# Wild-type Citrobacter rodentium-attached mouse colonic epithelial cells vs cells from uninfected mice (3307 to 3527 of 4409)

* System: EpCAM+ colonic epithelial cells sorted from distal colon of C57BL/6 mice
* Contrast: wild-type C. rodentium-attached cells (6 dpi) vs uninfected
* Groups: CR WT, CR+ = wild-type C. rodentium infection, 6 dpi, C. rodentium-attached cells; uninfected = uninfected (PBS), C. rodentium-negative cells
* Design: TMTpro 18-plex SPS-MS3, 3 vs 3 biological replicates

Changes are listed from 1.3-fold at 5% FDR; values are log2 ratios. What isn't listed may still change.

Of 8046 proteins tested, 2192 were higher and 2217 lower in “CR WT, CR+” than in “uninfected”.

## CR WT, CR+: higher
Gene name	Protein	Log2 fold change
Mllt10	Protein AF-10	+0.6
Cul4b	Cullin-4B	+0.6
Smarcd1	SWI/SNF-related matrix-associated actin-dependent regulator of chromatin subfamily D member 1	+0.6
Knop1	Lysine-rich nucleolar protein 1	+0.6
Nol8	Nucleolar protein 8	+0.6
Surf6	Surfeit locus protein 6	+0.6
Irgm1	Immunity-related GTPase family M protein 1	+0.6
Gpkow	G-patch domain and KOW motifs-containing protein	+0.6
Nob1	RNA-binding protein NOB1	+0.6
Nufip2	FMR1-interacting protein NUFIP2	+0.6
Capzb	F-actin-capping protein subunit beta	+0.6
Ifngr1	Interferon gamma receptor 1	+0.6
Dpf2	Zinc finger protein ubi-d4	+0.6
Zfhx3	Zinc finger homeobox protein 3	+0.6
R3hdm4	R3H domain-containing protein 4	+0.6
Lrrc8d	Volume-regulated anion channel subunit LRRC8D	+0.6
Rbm19	Probable RNA-binding protein 19	+0.6
Tmem131	Transmembrane protein 131	+0.6
Xxylt1	Xyloside xylosyltransferase 1	+0.6
Sec62	Translocation protein SEC62	+0.6
Cdyl	Chromodomain Y-like protein	+0.6
Ezh2	Histone-lysine N-methyltransferase EZH2	+0.6
Srpra	Signal recognition particle receptor subunit alpha	+0.6
Epha4	Ephrin type-A receptor 4	+0.6
Itga3	Integrin alpha-3	+0.6
B2m	Beta-2-microglobulin	+0.6
Cnot2	CCR4-NOT transcription complex subunit 2	+0.6
Gemin5	Gem-associated protein 5	+0.6
Rcc1l	RCC1-like G exchanging factor-like protein	+0.6
Riok2	Serine/threonine-protein kinase RIO2	+0.6
Nolc1	Nucleolar and coiled-body phosphoprotein 1	+0.6
Map3k20	Mitogen-activated protein kinase kinase kinase 20	+0.6
Thoc6	THO complex subunit 6 homolog	+0.6
Tax1bp1	Tax1-binding protein 1 homolog	+0.6
Rrp8	Ribosomal RNA-processing protein 8	+0.6
Muc4	Mucin-4	+0.6
Ptprk	Receptor-type tyrosine-protein phosphatase kappa	+0.6
Wdr55	WD repeat-containing protein 55	+0.6
Gpx7	Glutathione peroxidase 7	+0.6
Rcl1	RNA 3'-terminal phosphate cyclase-like protein	+0.6
Gps2	G protein pathway suppressor 2	+0.6
Strn4	Striatin-4	+0.6
Hira	Protein HIRA	+0.6
Chtf18	Chromosome transmission fidelity protein 18 homolog	+0.6
Prelid2	PRELI domain-containing protein 2	+0.6
Erlec1	Endoplasmic reticulum lectin 1	+0.6
Rbm5	RNA-binding protein 5	+0.6
Thbs1	Thrombospondin-1	+0.6
Esf1	ESF1 homolog	+0.6
Uqcc2	Ubiquinol-cytochrome c reductase complex assembly factor 2	+0.6
Uhrf1	E3 ubiquitin-protein ligase UHRF1	+0.6
Nsd1	Histone-lysine N-methyltransferase, H3 lysine-36 specific	+0.6
Lcorl	Ligand-dependent nuclear receptor corepressor-like protein	+0.6
Retreg3	Reticulophagy regulator 3	+0.6
Golm2	Protein GOLM2	+0.6
Chd1	Chromodomain-helicase-DNA-binding protein 1	+0.6
Smarcd2	SWI/SNF-related matrix-associated actin-dependent regulator of chromatin subfamily D member 2	+0.6
Cyp20a1	Cytochrome P450 20A1	+0.6
Afap1	Actin filament-associated protein 1	+0.6
Riox2	Ribosomal oxygenase 2	+0.6
Znf106	Zinc finger protein 106	+0.6
Suv39h1	Histone-lysine N-methyltransferase SUV39H1	+0.6
Npm3	Nucleoplasmin-3	+0.6
Riok1	Serine/threonine-protein kinase RIO1	+0.6
Sptan1	Spectrin alpha chain, non-erythrocytic 1	+0.6
Gtf2a1	Transcription initiation factor IIA subunit 1	+0.6
Tram1	Translocating chain-associated membrane protein 1	+0.6
Rabac1	Prenylated Rab acceptor protein 1	+0.6
Ahdc1	Transcription factor Gibbin	+0.6
Glg1	Golgi apparatus protein 1	+0.6
Ssr1	Translocon-associated protein subunit alpha	+0.6
C3	Complement C3	+0.6
Kct2	Keratinocyte-associated transmembrane protein 2	+0.6
Gemin6	Gem-associated protein 6	+0.6
Pcm1	Pericentriolar material 1 protein	+0.6
Ing3	Inhibitor of growth protein 3	+0.6
Utp20	Small subunit processome component 20 homolog	+0.6
P4hb	Protein disulfide-isomerase	+0.6
Entpd4	Ectonucleoside triphosphate diphosphohydrolase 4	+0.6
Thoc3	THO complex subunit 3	+0.6
Med24	Mediator of RNA polymerase II transcription subunit 24	+0.6
Gfer	FAD-linked sulfhydryl oxidase ALR	+0.6
Sap30	Histone deacetylase complex subunit SAP30	+0.6
Rpf1	Ribosome production factor 1	+0.6
Phf5a	PHD finger-like domain-containing protein 5A	+0.6
Galnt12	Polypeptide N-acetylgalactosaminyltransferase 12	+0.6
Chd7	Chromodomain-helicase-DNA-binding protein 7	+0.6
Tmtc3	Protein O-mannosyl-transferase TMTC3	+0.6
Ints4	Integrator complex subunit 4	+0.6
Ddx28	Probable ATP-dependent RNA helicase DDX28	+0.6
Ppp1r15b	Protein phosphatase 1 regulatory subunit 15B	+0.6
Ints3	Integrator complex subunit 3	+0.6
Edem3	ER degradation-enhancing alpha-mannosidase-like protein 3	+0.6
Sumo1	Small ubiquitin-related modifier 1	+0.6
F12	Coagulation factor XII	+0.6
Fhl2	Four and a half LIM domains protein 2	+0.6
Golt1b	Vesicle transport protein GOT1B	+0.6
Yipf6	Protein YIPF6	+0.6
Cpn2	Carboxypeptidase N subunit 2	+0.6
Dhcr24	Delta(24)-sterol reductase	+0.6
Morf4l2	Mortality factor 4-like protein 2	+0.6
Cmtm6	CKLF-like MARVEL transmembrane domain-containing protein 6	+0.6
Sympk	Symplekin	+0.6
Arid4b	AT-rich interactive domain-containing protein 4B	+0.6
Abt1	Activator of basal transcription 1	+0.6
Cop1	E3 ubiquitin-protein ligase COP1	+0.6
Noxa1	NADPH oxidase activator 1	+0.5
Pigq	Phosphatidylinositol N-acetylglucosaminyltransferase subunit Q	+0.5
Parp1	Poly [ADP-ribose] polymerase 1	+0.5
Manf	Mesencephalic astrocyte-derived neurotrophic factor	+0.5

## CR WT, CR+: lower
Symbol	Description	Log2 fold change
Stat3	Signal transducer and activator of transcription 3	-0.6
Pdha1	Pyruvate dehydrogenase E1 component subunit alpha, somatic form, mitochondrial	-0.6
Cox5a	Cytochrome c oxidase subunit 5A, mitochondrial	-0.6
Nt5m	5'(3')-deoxyribonucleotidase, mitochondrial	-0.6
Anxa7	Annexin A7	-0.6
Map2k4	Dual specificity mitogen-activated protein kinase kinase 4	-0.6
Phkb	Phosphorylase b kinase regulatory subunit beta	-0.6
Strbp	Spermatid perinuclear RNA-binding protein	-0.6
Atp6v1d	V-type proton ATPase subunit D	-0.6
Eef2	Elongation factor 2	-0.6
Slc17a5	Sialin	-0.6
Ccdc51	Mitochondrial potassium channel	-0.6
Guf1	Translation factor Guf1, mitochondrial	-0.6
Ndufs8	NADH dehydrogenase [ubiquinone] iron-sulfur protein 8, mitochondrial	-0.6
Slc25a19	Mitochondrial thiamine pyrophosphate carrier	-0.6
Dhx58	ATP-dependent RNA helicase DHX58	-0.6
Snx1	Sorting nexin-1	-0.6
Pter	N-acetyltaurine hydrolase	-0.6
Srgap1	SLIT-ROBO Rho GTPase-activating protein 1	-0.6
Fam83b	Protein FAM83B	-0.6
Ndrg2	Protein NDRG2	-0.6
Gripap1	GRIP1-associated protein 1	-0.6
Sorbs2	Sorbin and SH3 domain-containing protein 2	-0.6
Iars2	Isoleucine--tRNA ligase, mitochondrial	-0.6
Tial1	Nucleolysin TIAR	-0.6
Ube3b	Ubiquitin-protein ligase E3B	-0.6
Txnip	Thioredoxin-interacting protein	-0.6
Immp2l	Mitochondrial inner membrane protease subunit 2	-0.6
Ric8a	Chaperone Ric-8A	-0.6
Phka1	Phosphorylase b kinase regulatory subunit alpha, skeletal muscle isoform	-0.6
Rbsn	Rabenosyn-5	-0.6
Rab13	Ras-related protein Rab-13	-0.6
Ankfy1	Rabankyrin-5	-0.6
Slc44a1	Choline transporter-like protein 1	-0.6
Atp5pf	ATP synthase peripheral stalk subunit F6, mitochondrial	-0.6
Ilvbl	2-hydroxyacyl-CoA lyase 2	-0.6
Rhou	Rho-related GTP-binding protein RhoU	-0.6
Cyrib	CYFIP-related Rac1 interactor B	-0.6
Fbxo9	F-box only protein 9	-0.6
Katnip	Katanin-interacting protein	-0.6
Dync1i2	Cytoplasmic dynein 1 intermediate chain 2	-0.6
Unc45a	Protein unc-45 homolog A	-0.6
Agk	Acylglycerol kinase, mitochondrial	-0.6
Dnajc24	DnaJ homolog subfamily C member 24	-0.6
Cog6	Conserved oligomeric Golgi complex subunit 6	-0.6
Plpp2	Phospholipid phosphatase 2	-0.6
Rnh1	Ribonuclease inhibitor	-0.6
Unk	RING finger protein unkempt homolog	-0.6
Atp2b1	Plasma membrane calcium-transporting ATPase 1	-0.6
Mier1	Mesoderm induction early response protein 1	-0.6
Dnajb4	DnaJ homolog subfamily B member 4	-0.6
Abhd11	sn-1-specific diacylglycerol lipase ABHD11	-0.6
Cntrob	Centrobin	-0.6
Bcas1	Breast carcinoma-amplified sequence 1 homolog	-0.6
Palld	Palladin	-0.6
Eif1ax	Eukaryotic translation initiation factor 1A, X-chromosomal	-0.6
Myd88	Myeloid differentiation primary response protein MyD88	-0.6
Cdv3	Protein CDV3	-0.6
Vps13a	Intermembrane lipid transfer protein VPS13A	-0.6
Fus	RNA-binding protein FUS	-0.6
Rab5b	Ras-related protein Rab-5B	-0.6
Mtmr3	Phosphatidylinositol-3,5-bisphosphate 3-phosphatase MTMR3	-0.6
Pheta1	Sesquipedalian-1	-0.6
Lipa	Lysosomal acid lipase/cholesteryl ester hydrolase	-0.5
Osbpl10	Oxysterol-binding protein-related protein 10	-0.5
Hexa	Beta-hexosaminidase subunit alpha	-0.5
Dpp9	Dipeptidyl peptidase 9	-0.5
Pdhx	Pyruvate dehydrogenase protein X component, mitochondrial	-0.5
Dcp1b	mRNA-decapping enzyme 1B	-0.5
Nlrc4	NLR family CARD domain-containing protein 4	-0.5
Nxpe4	NXPE family member 4	-0.5
Tufm	Elongation factor Tu, mitochondrial	-0.5
Pik3r1	Phosphatidylinositol 3-kinase regulatory subunit alpha	-0.5
Borcs5	BLOC-1-related complex subunit 5	-0.5
Rwdd2b	RWD domain-containing protein 2B	-0.5
Ccz1	Vacuolar fusion protein CCZ1 homolog	-0.5
Trpm4	Transient receptor potential cation channel subfamily M member 4	-0.5
Ago2	Protein argonaute-2	-0.5
Cdc42bpg	Serine/threonine-protein kinase MRCK gamma	-0.5
Tpcn1	Two pore calcium channel protein 1	-0.5
Slc25a13	Electrogenic aspartate/glutamate antiporter SLC25A13, mitochondrial	-0.5
Dnajc28	DnaJ homolog subfamily C member 28	-0.5
Rffl	E3 ubiquitin-protein ligase rififylin	-0.5
Mtco2	Cytochrome c oxidase subunit 2	-0.5
Arpin	Arpin	-0.5
Mblac2	Acyl-coenzyme A thioesterase MBLAC2	-0.5
Zswim8	Zinc finger SWIM domain-containing protein 8	-0.5
Mtatp8	ATP synthase F(0) complex subunit 8	-0.5
Slc44a2	Choline transporter-like protein 2	-0.5
Acot7	Cytosolic acyl coenzyme A thioester hydrolase	-0.5
Mtor	Serine/threonine-protein kinase mTOR	-0.5
Abcb8	Mitochondrial potassium channel ATP-binding subunit	-0.5
Ikbkb	Inhibitor of nuclear factor kappa-B kinase subunit beta	-0.5
Fkbp5	Peptidyl-prolyl cis-trans isomerase FKBP5	-0.5
Fmn1	Formin-1	-0.5
Ptdss1	Phosphatidylserine synthase 1	-0.5
Mtmr10	Myotubularin-related protein 10	-0.5
Atp5mj	ATP synthase F(0) complex subunit j, mitochondrial	-0.5
Ndufaf5	Arginine-hydroxylase NDUFAF5, mitochondrial	-0.5
Ppp1cb	Serine/threonine-protein phosphatase PP1-beta catalytic subunit	-0.5
Fchsd2	F-BAR and double SH3 domains protein 2	-0.5
Sugt1	Protein SGT1 homolog	-0.5
Ccdc120	Coiled-coil domain-containing protein 120	-0.5
Trim21	E3 ubiquitin-protein ligase TRIM21	-0.5
Pawr	PRKC apoptosis WT1 regulator protein	-0.5
Uqcr10	Cytochrome b-c1 complex subunit 9	-0.5
Gstk1	Glutathione S-transferase kappa 1	-0.5
Snx7	Sorting nexin-7	-0.5
Hnf1a	Hepatocyte nuclear factor 1-alpha	-0.5
Ndufs6	NADH dehydrogenase [ubiquinone] iron-sulfur protein 6, mitochondrial	-0.5
Ap5m1	AP-5 complex subunit mu-1	-0.5